# UROD Uroporphyrinogen decarboxylase in Macaca fascicularis

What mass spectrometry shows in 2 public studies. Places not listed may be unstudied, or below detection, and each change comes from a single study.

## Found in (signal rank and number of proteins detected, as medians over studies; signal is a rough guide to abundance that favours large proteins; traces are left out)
- liver: rank 1600 of 4300 (1 study)
- spinal cord: rank 2800 of 5200 (1 study)
- cerebral cortex: rank 3000 of 5300 (1 study)